**Ser/Thr protein phosphatase family protein (RHTO_05726) in Rhodotorula toruloides**

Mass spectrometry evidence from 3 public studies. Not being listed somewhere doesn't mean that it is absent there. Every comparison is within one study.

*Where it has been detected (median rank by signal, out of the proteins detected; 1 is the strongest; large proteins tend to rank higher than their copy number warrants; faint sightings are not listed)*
- cultured cells [rank 1100 of 2800 (3 studies, 1000 to 1300)]

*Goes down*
- Rhodotorula toruloides cells grown on xylose in batch bioreactors | 120 h stationary phase vs 48 h exponential phase | 1.5× (n=3)
- Rhodotorula toruloides cells grown on xylose in batch bioreactors | 168 h late stationary phase vs 48 h exponential phase | 1.6× (n=3)